== algn-5, dolichyl-phosphate beta-glucosyltransferase in Caenorhabditis elegans [Q8WSL9] ==

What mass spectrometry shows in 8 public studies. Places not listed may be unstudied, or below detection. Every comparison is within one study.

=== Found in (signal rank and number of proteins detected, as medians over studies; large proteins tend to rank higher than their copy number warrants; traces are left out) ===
• intestine	no. 850 of 1800 (1 study)
• whole animal	no. 2000 of 5500 (2 studies, 1700 to 2300)
• whole organism	no. 2100 of 3500 (3 studies, 2000 to 2200)

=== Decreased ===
• added Sip1 vs no added chaperone — insoluble fraction of lysate from non-synchronized hsp-17 deletion Caenorhabditis elegans heated at 37 °C — 1.5-fold (n=4)

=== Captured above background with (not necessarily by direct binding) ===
• TurboID::NPP-14 pull-down vs TurboID::PIE-1 3'UTR control — TurboID proximity-labelling pull-downs from adult Caenorhabditis elegans — 2.4-fold (n=3)

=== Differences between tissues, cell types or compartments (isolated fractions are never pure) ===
• gonad vs intestine, tissue pooled from five worms — Caenorhabditis elegans — 13-fold lower (n=4)
• gonad vs intestine — Caenorhabditis elegans — 6.7-fold lower (n=3)